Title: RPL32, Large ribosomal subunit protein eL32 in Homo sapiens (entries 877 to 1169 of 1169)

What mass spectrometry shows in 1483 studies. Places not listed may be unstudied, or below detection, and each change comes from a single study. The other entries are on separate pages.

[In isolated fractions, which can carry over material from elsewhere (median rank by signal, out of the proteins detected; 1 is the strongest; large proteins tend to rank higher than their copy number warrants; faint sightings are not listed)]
  RS4;11 cells, cell surface | rank 230 of 2600 (1 study)
  16HBE14o- cells, microvesicles (Homo sapiens with Mycobacteroides abscessus) | rank 310 of 4500 (1 study)
  liver, RIPA-insoluble fraction | rank 190 of 1600 (1 study)
  MOLM-13 cells, mitochondria | rank 220 of 2100 (1 study)
  lung, insoluble fraction | rank 180 of 1400 (1 study)
  induced pluripotent stem cells, mitochondria-enriched membranes | rank 280 of 3300 (1 study)
  HEK293T cells, extracellular vesicles | rank 240 of 2300 (4 studies, 220 to 370)
  HEK293F cells, microsomes | rank 300 of 3500 (1 study)
  MOLM-14 cells, extracellular vesicles | rank 270 of 2800 (1 study)
  BEAS-2B cells, cytoplasm | rank 310 of 3800 (1 study)
  engineered vascular tissue, soluble extract | rank 480 of 8100 (1 study)
  ARPE-19 cells, early endosomes | rank 270 of 2600 (1 study)
  iPSC-derived astrocytes, extracellular vesicles (Homo sapiens with JC polyomavirus) | rank 320 of 3600 (1 study)
  fetal cortex cerebroids, soluble ECM fraction | rank 280 of 2800 (1 study)
  HaCaT cells, culture medium | rank 200 of 1300 (1 study)
  RL95-2 cells, extracellular vesicles | rank 210 of 1400 (1 study)
  HT-1197 cells, amyloid fraction | rank 210 of 1500 (1 study)
  HL-60 cells, nucleus | rank 240 of 1900 (1 study)
  liver, microsomes | rank 350 of 3800 (1 study)
  K562 cells, extracellular vesicles | rank 240 of 1700 (2 studies, 110 to 360)
  RPE1 cells, chromatin | rank 390 of 4600 (1 study)
  SUP-B15 cells, cell surface | rank 280 of 2300 (1 study)
  SK-N-AS cells, plasma membrane | rank 380 of 4400 (1 study)
  fibroblasts, nucleus | rank 480 of 6600 (1 study)
  prostate cancer cells, culture medium | rank 350 of 3600 (2 studies, 220 to 480)
  RPE-1 cells, cell-derived extracellular matrix | rank 200 of 1200 (1 study)
  rhabdomyosarcoma cells, membranes | rank 390 of 4500 (1 study)
  U937 cells, culture medium | rank 270 of 2100 (1 study)
  fibroblasts, nucleus (Homo sapiens with Murine respirovirus) | rank 480 of 6600 (1 study)
  RPMI 8226 cells, cell surface | rank 320 of 2900 (2 studies, 240 to 400)
  RPE1 cells, DNA-protein cross-links | rank 290 of 2200 (1 study)
  HCT116 cells, membranes | rank 340 of 3100 (2 studies, 310 to 380)
  cingulate gyrus, sarkosyl-insoluble fraction | rank 220 of 1100 (1 study)
  metastatic melanoma tissue, extracellular vesicles | rank 510 of 6000 (1 study)
  HEK293F cells, nucleus | rank 500 of 5100 (1 study)
  coronary artery endothelial cells, nucleus | rank 240 of 1200 (1 study)
  AMO-1 cells, cell surface | rank 360 of 2600 (3 studies, 210 to 620)
  HCT116 cells, nucleus | rank 420 of 3500 (3 studies, 300 to 980)
  SK-BR-3 cells, membranes | rank 350 of 2500 (1 study)
  foreskin fibroblasts, cytoplasm | rank 540 of 5900 (1 study)
  REH cells, cell surface | rank 340 of 2300 (1 study)
  BEAS-2B cells, nucleus | rank 420 of 3600 (1 study)
  HCT116 cells, cytoplasm | rank 400 of 3200 (1 study)
  umbilical vein endothelial cells, mitochondria | rank 390 of 2900 (1 study)
  HEK293 cells, nucleoplasm | rank 450 of 3700 (2 studies, 210 to 680)
  neuroblastoma tumoroids, culture medium | rank 260 of 1200 (1 study)
  MDA-MB-231 cells, cytosol | rank 490 of 4200 (1 study)
  HEK293 cells, cytosol | rank 440 of 3500 (1 study)
  vascular smooth muscle cells, extracellular vesicles | rank 470 of 3900 (1 study)
  LAPC-4 cells, extracellular vesicles | rank 570 of 5600 (1 study)
  SK-N-BE(2)-C cells, plasma membrane | rank 540 of 4900 (1 study)
  MM.1S cells, cell surface | rank 420 of 2900 (1 study)
  KU812 cells, RNA-binding proteome | rank 290 of 1400 (1 study)
  MDA-MB-231 cells, nucleus | rank 540 of 4600 (1 study)
  HEK293 cells, chromatin | rank 540 of 4500 (1 study)
  breast fibroblasts, extracellular vesicles | rank 350 of 1900 (1 study)
  BLaER1 cells, chromatin | rank 570 of 4800 (1 study)
  TOM-1 cells, cell surface | rank 400 of 2300 (1 study)
  liver, low-speed pellet | rank 500 of 3600 (1 study)
  pancreatic stellate cells, culture medium | rank 380 of 2100 (1 study)
  glioblastoma cells, mitochondria-associated membranes | rank 730 of 7500 (1 study)
  BV-173 cells, cell surface | rank 430 of 2500 (1 study)
  LoVo cells, extracellular vesicles | rank 390 of 2000 (1 study)
  ascites, extracellular vesicles | rank 480 of 2900 (1 study)
  virions (Human betaherpesvirus 5 with Homo sapiens) | rank 380 of 1800 (1 study)
  PLB-985 cells, extracellular vesicles (Homo sapiens with Aspergillus fumigatus) | rank 350 of 1500 (1 study)
  C91/PL cells, virions (Homo sapiens with Human T-lymphotropic virus 1) | rank 410 of 2100 (1 study)
  brain microvascular endothelial cells, extracellular vesicles (Homo sapiens with Escherichia coli) | rank 310 of 1200 (1 study)
  ARPE-19 cells, late endosomes | rank 450 of 2400 (1 study)
  blood plasma, depleted of abundant proteins | rank 290 of 990 (2 studies, 170 to 410)
  HCT116 cells, mitochondria | rank 480 of 2700 (1 study)
  PLB-985 cells, extracellular vesicles | rank 360 of 1500 (1 study)
  MDA-MB-231 cells, extracellular vesicles | rank 410 of 1900 (3 studies, 230 to 450)
  MRC-5 cells, membranes | rank 490 of 2800 (1 study)
  lung adenocarcinoma cell lines, membranes | rank 440 of 2200 (1 study)
  pancreatic cancer cell lines, cell surface | rank 560 of 3600 (1 study)
  brain microvascular endothelial cells, extracellular vesicles | rank 370 of 1500 (1 study)
  apoptotic bodies, extracellular vesicles | rank 460 of 2200 (1 study)
  iPSC-derived astrocytes, extracellular vesicles | rank 600 of 3600 (1 study)
  myoblasts, membranes | rank 550 of 3000 (1 study)
  Kelly cells, plasma membrane | rank 580 of 3400 (1 study)
  A549 cells, early endosomes (Homo sapiens with Influenza A virus) | rank 880 of 7400 (1 study)
  U2OS cells, nucleus | rank 490 of 2300 (2 studies, 190 to 790)
  MCF-7 cells, extracellular vesicles | rank 480 of 2100 (3 studies, 110 to 540)
  RT4 cells, amyloid fraction | rank 370 of 1300 (1 study)
  Huh7 cells, cytoplasm | rank 810 of 5700 (1 study)
  HAP1 cells, mitochondria | rank 560 of 2700 (1 study)
  neuroblastoma xenograft, plasma membrane | rank 710 of 4300 (1 study)
  NB-EBC1 cells, plasma membrane | rank 770 of 5000 (1 study)
  T128 cells, cell surface | rank 580 of 2800 (1 study)
  OMM2.5 cells, extracellular vesicles | rank 440 of 1600 (1 study)
  Caco-2 cells, membranes | rank 570 of 2600 (1 study)
  NBL-S cells, plasma membrane | rank 770 of 4800 (1 study)
  skin, amyloid fibril extract | rank 480 of 1900 (1 study)
  H1299 cells, nuclear inclusions | rank 660 of 3300 (1 study)
  iPSC-derived motor neurons, synaptosomes | rank 670 of 3300 (1 study)
  foreskin fibroblasts, nucleus | rank 780 of 4500 (1 study)
  U2OS cells, mitochondria-enriched membranes | rank 730 of 3900 (1 study)
  U2OS cells, chromatin | rank 710 of 3600 (2 studies, 350 to 1100)
  PC-3 cells, membranes | rank 800 of 4600 (1 study)
  HEK293 cells, soluble fraction | rank 780 of 4200 (1 study)
  KBM-7 cells, chromatin | rank 690 of 3200 (1 study)
  HEK293 cells, mitochondria | rank 880 of 5200 (4 studies, 320 to 1400)
  trophectoderm stem cells, nanovesicles | rank 560 of 2100 (1 study)
  HAP1 cells, nucleus | rank 560 of 2100 (1 study)
  fibroblasts, mitochondria-enriched membranes | rank 690 of 3100 (1 study)
  cerebral cortex, sarkosyl-insoluble fraction | rank 540 of 1800 (1 study)
  fibroblasts, mitochondria | rank 610 of 2300 (1 study)
  A549 cells, late endosomes (Homo sapiens with Influenza A virus) | rank 1100 of 7200 (1 study)
  frontal cortex, sarkosyl-insoluble fraction | rank 600 of 2100 (1 study)
  HEK293T cells, mitochondria | rank 690 of 2800 (2 studies, 560 to 820)
  liver, RIPA-soluble fraction | rank 620 of 2200 (1 study)
  colorectal cancer cell lines, culture medium | rank 860 of 4100 (1 study)
  fibroblasts, cytosol | rank 1100 of 6100 (1 study)
  SEM cells, cell surface | rank 670 of 2400 (1 study)
  KM12L4a cells, culture medium | rank 740 of 2700 (1 study)
  SH-SY5Y cells, cell surface | rank 680 of 2300 (1 study)
  KG-1a cells, SMA-resistant membranes | rank 740 of 2700 (1 study)
  MIA PaCa-2 cells, culture medium | rank 720 of 2500 (1 study)
  pancreatic cancer cell lines, culture medium | rank 940 of 4100 (1 study)
  cancer-associated fibroblasts, culture medium | rank 1000 of 4100 (1 study)
  K562 cells, mitochondria | rank 880 of 3100 (1 study)
  HEK293F cells, cytosol | rank 850 of 2900 (1 study)
  fibroblasts, cytosol (Homo sapiens with Murine respirovirus) | rank 1200 of 5900 (1 study)
  Huh7 cells, nucleus | rank 1000 of 4200 (1 study)
  lung cancer cell lines, culture medium | rank 1100 of 4100 (1 study)
  cerebral cortex, microvessels | rank 1300 of 6100 (1 study)
  K562 cells, lysosomal insoluble fraction | rank 1000 of 3600 (1 study)
  MDA-MB-231 cells, membranes | rank 1200 of 4300 (1 study)
  spinal cord, synaptoneurosomes | rank 1400 of 5500 (1 study)
  retinal pigment epithelium, mitochondria-enriched fraction | rank 1200 of 4100 (1 study)
  SW480 cells, culture medium | rank 1400 of 5100 (1 study)

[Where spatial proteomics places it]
  ribosome | U2OS cells, SGBS adipocytes, THP-1 cells, iNeurons, CFBE41o- cells

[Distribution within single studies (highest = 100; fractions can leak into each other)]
  KOPN-8 cells cell surface 100, BEL-1 cells cell surface 98, EBV B lymphoblastoid cells cell surface 64, RS4;11 cells cell surface 62, down to SEM cells cell surface 15
  U-937 cells 100, SD-1 cells 93, HEL92.1.7 cells 88, OCI-AML3 cells 85, down to ME-1 cells 44
  SU.86.86 cells 100, KYSE-270 cells 75, COR-L24 cells 33, TT cells 29
  MKN cells 100, NUGC cells 63
  fractions of trophectoderm stem cells: nanovesicles 100, whole 87, extracellular vesicles 24
  pelvis 100, vertebra 49, skull 33
  PLC/PRF/5 cells 100, HLF cells 94, HepG2 cells 91, HuH-6 cells 88, down to SNU-387 cells 32
  SW1990 cells 100, MIA PaCa-2 cells 86, AsPC-1 cells 63, PANC-1 cells 53, down to Panc 10.05 cells 38
  PLC/PRF/5 cells 100, HLF cells 93, HepG2 cells 91, Huh-6 cells 88, down to SNU-387 cells 32
  fractions of blood plasma: depleted of abundant proteins 100
  pancreatic stellate cells 100, PANC-1 and stellate cell co-culture 12, PANC-1 cells 11
  pancreatic stellate cells 100, PANC-1 cells 36, PANC-1 and stellate cell co-culture 23
  fractions of neural stem cells: cytosol 100, whole 86, nucleus 47
  fractions of HEK293T cells: microsomes 100, REEP5-positive ER membrane vesicles 50, whole 17
  fractions of HEK293T cells: microsomes 100, SEC61b-positive ER membrane vesicles 27, whole 16
  fractions of MDA-MB-231 cells: small extracellular vesicles 100, blebbisomes 99, motile vesicles 81, large extracellular vesicles 47

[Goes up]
  immortalized fetal human astrocytes (SV40); interferon-gamma vs untreated: 1.6-fold (n=3)
  primary B cells isolated from human peripheral blood and cultured; EBV infection (2 days) vs uninfected: 1.5-fold (n=3)
  primary B cells isolated from human peripheral blood and cultured; EBV infection (4 days) vs uninfected: 1.6-fold (n=3)
  primary B cells isolated from human peripheral blood and cultured; EBV infection (7 days) vs uninfected: 1.5-fold (n=3)
  primary B cells isolated from human peripheral blood and cultured; EBV infection (14 days) vs uninfected: 1.4-fold (n=3)
  primary B cells isolated from human peripheral blood and cultured; EBV infection (28 days) vs uninfected: 1.4-fold (n=3)
  colon tissue from colorectal cancer patients; colorectal cancer tumor vs adjacent normal tissue: 1.6-fold (n=45)
  urea-soluble insoluble fraction of human HEK293 cells transfected with huntingtin exon 1 constructs; Httex1 72Q vs Httex1 16Q: 2.6-fold (n=3)
  AIFM1 complex size-exclusion fractions (100-200 kDa) of lysates from human HEK293T cells; AIFM1 knockout vs wild type: quantified only in AIFM1 KO (n=4)
  human HEK293T cells; MG132 vs DMSO in cysteine-free medium: 1.7-fold (n=4)
  human HT-29 colorectal adenocarcinoma cells; 50 µM mitragynine (24 h) vs DMSO vehicle: 1.9-fold (n=5)
  day-12 induced neurons derived from human H9 embryonic stem cells; FAM134A/B/C, TEX264 and CCPG1 quintuple knockout vs wild type: 1.6-fold (n=3)
  day-12 induced neurons derived from human H9 embryonic stem cells; CCPG1 loss added to FAM134A/B/C and TEX264 quadruple knockout (quintuple vs quadruple knockout): 1.4-fold (n=3)
  small extracellular vesicles from the supernatant of human iPSC-derived astrocytes; JC polyomavirus infection (day 14) vs mock infection: 2.1-fold (n=4)
  small extracellular vesicles from the supernatant of human iPSC-derived astrocytes; JC polyomavirus infection (day 21) vs mock infection: 2.3-fold (n=4)
  membrane proteins from human lung adenocarcinoma cell lines; CL1-5 cell line vs CL1-0 cell line: 1.5-fold (n=3)
  laser-microdissected cells from FFPE lymph node tissue of a patient with composite lymphoma; classical Hodgkin lymphoma cells vs small lymphocytic lymphoma cells: 2.1-fold (n=4, technical repeats)
  WHO grade I meningioma tumour tissue from patients; formalin-fixed paraffin-embedded vs fresh frozen preservation: 4.4-fold (n=8)
  human MO3.13 oligodendroglial cell line; PMA (96 h) vs untreated: 3.3-fold (n=3)
  monocyte-derived myeloid cells from healthy human blood donors; CAF-induced MDSC vs immature dendritic cells: 2-fold (n=3)
  primary human myotubes differentiated in culture from skeletal muscle myoblasts in serum-free medium; IGF1 supplementation vs none, day 3 of differentiation: 1.8-fold (n=4)
  primary human myotubes differentiated in culture from skeletal muscle myoblasts in serum-free medium; IGF1 supplementation vs none, day 5 of differentiation: 1.5-fold (n=4)
  primary human myotubes differentiated in culture from skeletal muscle myoblasts in serum-free medium; IGF1 supplementation vs none, day 9 of differentiation: 1.5-fold (n=4)
  human OMM2.5 uveal melanoma cells expressing Cas9 with a doxycycline-inducible CDS2 sgRNA; doxycycline-induced CDS2 knockout vs DMSO vehicle: 1.4-fold (n=3)
  human induced pluripotent stem cell-derived retinal pigment epithelium monolayers; 48 h after enzymatic dissociation vs undissociated monolayer: 1.7-fold (n=3)
  human SH-SY5Y neuroblastoma cells infected with Trypanosoma cruzi; ST8Sia2 siRNA silencing vs transfection reagent alone, both infected with T. cruzi: 1.6-fold (n=3)
  formalin-fixed paraffin-embedded testis biopsies from men with azoospermia; Sertoli cell only syndrome vs obstructive azoospermia with normal spermatogenesis: 3.2-fold (n=9)
  serum-free conditioned medium from PMA-differentiated human THP-1 macrophages; M1 polarisation (IFN-γ and LPS) vs unpolarised M0: 2.1-fold (n=3)
  human thymus tissue; type B3 thymoma vs type A thymoma: 2.6-fold (n=5)

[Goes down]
  human 22Rv1 prostate cancer cells; PeS-9 (4 µM, 4 h) vs DMSO vehicle: 1.6-fold (n=3)
  human oocytes and preimplantation embryos from clinically discarded material; 2-cell embryo vs germinal vesicle oocyte: 5.5-fold (n=2)
  extracellular vesicles isolated from human amniotic fluid; term vs second trimester gestation: 2.1-fold (n=6)
  chromatin fraction of human BLaER1 cells; 24 h after induction vs uninduced, both DMSO vehicle: 1.6-fold (n=3)
  chromatin fraction of human BLaER1 cells; ML-792 (SUMOi) vs DMSO, 24 h after induction: 1.6-fold (n=3)
  brain organoids derived from human induced pluripotent stem cells; prototypic OROV BeAn infection vs mock: 3.1-fold (n=3)
  brain organoids derived from human induced pluripotent stem cells; novel reassortant OROV infection vs mock: 2.3-fold (n=3)
  chronically stimulated human primary CD8+ T cells expanded in culture; TWS119 (7 µmol/L) vs DMSO: 5.6-fold (n=3)
  human cerebral organoids derived from stem cells; day 25 vs day 0 of differentiation: 1.3-fold (n=4)
  human cerebral organoids derived from stem cells; day 43 vs day 0 of differentiation: 1.6-fold (n=4)
  human cerebral organoids derived from stem cells; day 70 vs day 0 of differentiation: 1.8-fold (n=4)
  human cerebral organoids derived from stem cells; day 120 vs day 0 of differentiation: 1.8-fold (n=4)
  cultured human cells; FBL knockdown vs scrambled control, 96 h: 1.5-fold (n=3)
  human neocortex-derived neuroepithelial stem cell cultures; 120 days of differentiation vs undifferentiated stem cells: 1.9-fold (n=2)
  embryoid bodies differentiated from human H9 embryonic stem cells vs human H9 embryonic stem cells; embryoid body differentiation vs undifferentiated stem cells: 1.3-fold (n=3)
  embryoid bodies differentiated from human HS980 embryonic stem cells vs human HS980 embryonic stem cells; embryoid body differentiation vs undifferentiated stem cells: 1.3-fold (n=3)
  esophageal epithelial biopsies from adults; eosinophilic esophagitis vs healthy control: 1.5-fold (n=10)
  patient-derived GNS166 glioma stem cells cultured as adherent neural stem cell cultures; 5 µM FRB44 vs untreated: 1.6-fold (n=4)
  crude chromatin fraction of human HEK293 cells; heat shock vs control: 1.7-fold (n=3)
  lysosomes purified from human HEK293T cells; LYSET knockout vs wild type: 1.6-fold (n=3)
  human induced pluripotent stem cells undergoing hepatogenic differentiation; day 12 of hepatogenic differentiation vs day 0 undifferentiated: 2.1-fold (n=4)
  human induced pluripotent stem cells undergoing hepatogenic differentiation; day 12 of HC3X differentiation vs day 0 undifferentiated: 2.1-fold (n=4)
  human induced pluripotent stem cells undergoing hepatogenic differentiation; day 20 of HC3X differentiation vs day 0 undifferentiated: 2.3-fold (n=4)
  human Huh7 hepatoma cells; SARS-CoV infection (24 h) vs mock: 2.4-fold (n=3)
  human Huh7 hepatoma cells; SARS-CoV infection (48 h) vs mock: 1.9-fold (n=3)
  polysomes isolated from human Huh7 cells; poliovirus (3 h) vs mock: 4.1-fold (n=3)
  polysomes isolated from human Huh7 cells; poliovirus (4 h) vs mock: 3.8-fold (n=3)
  human imBMEP-A immortalized bone marrow erythroid progenitor cells; day 7 vs day 0 of differentiation: 1.7-fold (n=8)
  human hiPSC-derived Ngn2-induced neurons vs human hiPSCs; Ngn2-induced neurons (18 days) vs hiPSCs: 1.6-fold (n=2)
  H9 human embryonic stem cells differentiating into induced neurons by NGN2 induction; day 1 vs day 0 of neuronal differentiation: 2.6-fold (n=2)
  H9 human embryonic stem cells differentiating into induced neurons by NGN2 induction; day 2 vs day 0 of neuronal differentiation: 3.2-fold (n=2)
  H9 human embryonic stem cells differentiating into induced neurons by NGN2 induction; day 4 vs day 0 of neuronal differentiation: 4.6-fold (n=2)
  H9 human embryonic stem cells differentiating into induced neurons by NGN2 induction; day 6 vs day 0 of neuronal differentiation: 6-fold (n=2); this study has 3 more such comparisons
  human iPSC-derived NGN2-induced glial-free excitatory neurons (igNeurons) differentiated from iPSCs; 9 days of differentiation vs undifferentiated iPSCs: 4.6-fold (n=3)
  human iPSC-derived NGN2-induced glial-free excitatory neurons (igNeurons) differentiated from iPSCs; day 15 vs day 9 of differentiation: 1.7-fold (n=3)
  human iPSC-derived NGN2-induced glial-free excitatory neurons (igNeurons) differentiated from iPSCs; day 40 neurons vs undifferentiated iPSCs: 9-fold (n=3)
  human iPSC-derived cells carrying doxycycline-inducible NGN2, cultured feeder-free; day 7 of neuronal induction vs undifferentiated iPSCs: 1.8-fold (n=3)
  human iPSC-derived cells carrying doxycycline-inducible NGN2, cultured feeder-free; day 14 of neuronal induction vs undifferentiated iPSCs: 1.6-fold (n=3)
  human KOLF2.1J iPSCs differentiated into neurons in culture; day 7 of neuronal differentiation vs undifferentiated iPSCs: 1.5-fold (n=5)
  human KOLF2.1J iPSCs differentiated into neurons in culture; day 10 of neuronal differentiation vs undifferentiated iPSCs: 1.8-fold (n=5)
  human KOLF2.1J iPSCs differentiated into neurons in culture; day 14 of neuronal differentiation vs undifferentiated iPSCs: 2-fold (n=5)
  human KOLF2.1J iPSCs differentiated into neurons in culture; day 21 of neuronal differentiation vs undifferentiated iPSCs: 2.2-fold (n=5)
  human KOLF2.1J iPSCs differentiated into neurons in culture; day 28 of neuronal differentiation vs undifferentiated iPSCs: 2.3-fold (n=5)
  human NGN3-inducible iPSC-derived neurons (NGN3m line) differentiated in culture; day 5 vs day 0 of doxycycline-induced NGN3 differentiation: 1.8-fold (n=3)
  human Ff-I01 iPSCs differentiated into hepatocyte-like cells in 2D culture; day 7 of differentiation vs day 0 iPSCs: 2.2-fold (n=3)
  human Ff-I01 iPSCs differentiated into hepatocyte-like cells in 2D culture; day 9 of differentiation vs day 0 iPSCs: 1.4-fold (n=3)
  human Ff-I01 iPSCs differentiated into hepatocyte-like cells in 2D culture; day 11 of differentiation vs day 0 iPSCs: 1.3-fold (n=3)
  human Ff-I01 iPSCs differentiated into hepatocyte-like cells in 2D culture; day 13 of differentiation vs day 0 iPSCs: 1.4-fold (n=3)
  immortalized human KM155C25 skeletal muscle satellite cells; differentiation day 1 (24 h) vs proliferating myoblasts (day -1): 1.4-fold (n=3)
  immortalized human KM155C25 skeletal muscle satellite cells; differentiation day 2 (48 h) vs proliferating myoblasts (day -1): 1.4-fold (n=3)
  immortalized human KM155C25 skeletal muscle satellite cells; differentiation day 3 (72 h) vs proliferating myoblasts (day -1): 1.9-fold (n=3)
  immortalized human KM155C25 skeletal muscle satellite cells; differentiation day 4 (96 h) vs proliferating myoblasts (day -1): 2-fold (n=3)
  human LUHMES cells differentiated towards neurons in culture; day 15 of differentiation vs day 0, wild type: 2.5-fold (n=3)
  surgically resected lung tissue from lung adenocarcinoma patients; lung adenocarcinoma vs matched adjacent normal lung: 1.9-fold (n=22)
  human MDA-MB-231 breast cancer cells; NEDD4 siRNA knockdown vs control siRNA: 1.3-fold (n=3)
  human MDA-MB-231 breast cancer cells; palbociclib (7 days) vs DMSO, in serum-containing medium: 1.6-fold (n=2)
  human MDA-MB-231 breast cancer cells; Melbourne Medium vs conventional DMEM, both in 2D culture: 1.6-fold (n=4)
  extracellular vesicles secreted by human MOLM-14 acute myeloid leukemia cells; 100 nM crenolanib vs DMSO control: 2.8-fold (n=3)
  extracellular vesicles secreted by human MOLM-14 acute myeloid leukemia cells; 10 nM crenolanib plus 50 nM HPI-1 vs DMSO control: 2.6-fold (n=3)
  human iPSC-derived patterned motor neurons; differentiation time point 10 vs time point 1: 2.3-fold (n=2)
  iPSC-derived neural stem cells from human donors; 3D neurosphere culture vs 2D monolayer culture: 1.3-fold (n=5)
  3D neural stem cell spheroids derived from human SBAD2 iPSCs by neural induction vs human SBAD2 induced pluripotent stem cells; day 21 neural stem cells vs day 0 iPSCs: 1.9-fold (n=5)
  formalin-fixed paraffin-embedded pancreas tissue from people; acinar cell carcinoma vs normal: 1.7-fold (n=9)
  formalin-fixed paraffin-embedded pancreas tissue from people; pancreatoblastoma vs normal: 2.2-fold (n=9)
  formalin-fixed paraffin-embedded pancreas tissue from people; pancreatic ductal adenocarcinoma vs normal: 3.6-fold (n=9)
  human PaTu-8902 pancreatic cancer cells; 5 uM brequinar (24 h) vs DMSO: 1.4-fold (n=3)
  human PaTu-8902 pancreatic cancer cells; 500 nM brequinar (7 days) vs DMSO: 1.4-fold (n=3)
  human PaTu-8902 pancreatic cancer cells; 5 uM brequinar (7 days) vs DMSO: 2.1-fold (n=3)
  human PaTu-8988T pancreatic cancer cells; 5 uM brequinar (24 h) vs DMSO: 1.5-fold (n=3)
  human ReNcell neural stem cells differentiated into neurons; day 8 vs day 0 of neuronal induction, 2D culture: 1.6-fold (n=2)
  human ReNcell neural stem cells differentiated into neurons; day 18 vs day 0 of neuronal induction, 2D culture: 1.7-fold (n=2)
  human SH-SY5Y neuroblastoma cells; retinoic acid (7 days) vs vehicle: 2.8-fold (n=3)
  human SH-SY5Y neuroblastoma cells; retinoic acid in 10% FBS for 6 days vs undifferentiated: 1.6-fold (n=3)
  human SH-SY5Y neuroblastoma cells; retinoic acid then retinoic acid plus TPA in 10% FBS for 6 days vs undifferentiated: 1.7-fold (n=3)
  human SH-SY5Y neuroblastoma cells; retinoic acid in 3% FBS for 6 days vs undifferentiated: 1.8-fold (n=3)
  human SH-SY5Y neuroblastoma cells; retinoic acid then retinoic acid plus TPA in 3% FBS for 6 days vs undifferentiated: 1.5-fold (n=3)
  full-thickness skin biopsies from leg wounds of healthy older adults; 2 days after wounding vs 1 day after wounding: 1.5-fold (n=14)
  sonicate fluid from arthroplasty components removed at revision surgery from people; periprosthetic joint infection vs non-infectious arthroplasty failure: 2.1-fold (n=24)
  human pluripotent stem cells differentiating into cerebral organoids; 4 days vs 0 min of differentiation: 1.7-fold (n=4)
  human SU-DHL-6 diffuse large B cell lymphoma cells; DOT1L inhibitor plus EZH2 inhibitor vs DMSO: 1.6-fold (n=4)
  human SW620 colorectal cancer cells; oxaliplatin vs untreated, both with scramble siRNA: 2.3-fold (n=3)
  human SW620 colorectal cancer cells; oxaliplatin vs untreated, both with OGT knockdown: 3.7-fold (n=3)
  PMA-differentiated human THP-1 macrophages vs human THP-1 cells; PMA-differentiated M0 macrophages vs undifferentiated THP-1 monocytes: 1.5-fold (n=3)
  human U1 promonocytic cells latently infected with HIV-1; DON vs untreated: 1.5-fold (n=3)
  human U1 promonocytic cells latently infected with HIV-1; DON plus prostratin vs untreated: 1.5-fold (n=3)
  human U937 promonocytic cells; DON vs untreated: 1.5-fold (n=3)
  human U937 promonocytic cells; DON plus prostratin vs untreated: 1.5-fold (n=3)
  tissue-engineered human veins; reconditioning with whole blood vs decellularized: 1.4-fold (n=15)

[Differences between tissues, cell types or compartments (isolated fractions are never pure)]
  Homo sapiens cardiac progenitor cells extracellular vesicles; P1 subpopulation vs unfractionated bulk sEVs: 2.9-fold lower (n=4)
  Homo sapiens CD4+ T cells; nucleus vs cytosol, resting cells: 2.7-fold lower (n=3)
  Homo sapiens CD4+ T cells; membrane/organelle fraction vs cytosol, resting cells: 2.4-fold lower (n=3)
  Homo sapiens cultured cells; nucleus vs cytoplasm in mock-infected cells: 2.2-fold higher (n=4)
  Homo sapiens; cultured fibroblasts vs cultured keratinocytes: 2.4-fold higher (n=5)
  conditioned medium of human DiFi colorectal cancer cells; supermeres vs extracellular vesicle pellet, 2D culture: quantified only in EV pellet 2D (n=3)
  conditioned medium of human DiFi colorectal cancer cells; exomeres vs extracellular vesicle pellet, 3D culture: quantified only in EV pellet 3D (n=3)
  conditioned medium of human DiFi colorectal cancer cells; supermeres vs extracellular vesicle pellet, 3D culture: quantified only in EV pellet 3D (n=3)
  laser-microdissected epithelial cells from human fallopian tube lesions and high-grade serous carcinoma; FOXJ1-positive vs FOXJ1-negative epithelium: 1.5-fold lower (n=25)
  laser-capture microdissected formalin-fixed lung tissue from humans; fibroblastic foci vs IPF alveoli: 2.8-fold higher (n=12)
  Homo sapiens; foreskin fibroblasts vs HS980 embryonic stem cells: 1.3-fold lower (n=3)
  Homo sapiens HEK293F cells; nuclear fraction vs cytoplasmic fraction: 1.8-fold lower (n=4)
  human HEK293T cells expressing cleavable epitope-tagged REEP5; microsomes vs cell lysate: 5.2-fold higher (n=3)
  human HEK293T cells expressing cleavable epitope-tagged SEC61b; microsomes vs cell lysate: 6.1-fold higher (n=3)
  Homo sapiens; HepG2 cells vs PH5CH hepatocytes: 1.6-fold higher (n=3)
  extracellular vesicles from conditioned medium of human Jurkat cells; 30,000 g pellet vs 10,000 g pellet: 1.8-fold lower (n=3)
  extracellular vesicles from conditioned medium of human Jurkat cells; 100,000 g pellet vs 10,000 g pellet: 1.6-fold lower (n=3)
  human neural stem cells; nucleus vs whole cell input: 1.8-fold lower (n=4)
  human neural stem cells; nucleus vs cytosol: 2.1-fold lower (n=4)
  Homo sapiens; ductal organoids vs exocrine tissue: 2.6-fold higher (n=2)
  Homo sapiens; islets vs exocrine tissue, non-pregnant: 2.9-fold lower (n=6)
  Homo sapiens; skull vs pelvis: 3-fold lower (n=15)
  Homo sapiens; subacromial bursa vs supraspinatus tendon: 1.9-fold higher (n=7)
  human SW480 colorectal cancer cells; small extracellular vesicles vs cell lysate: 10-fold lower (n=3)
  human SW480 colorectal cancer cells; large extracellular vesicles vs cell lysate: 23-fold lower (n=3)
  human SW620 colorectal cancer cells; large extracellular vesicles vs cell lysate: 15-fold lower (n=3)
  Homo sapiens trophectoderm stem cells; extracellular vesicles vs whole cell lysate: 3.1-fold lower (n=6)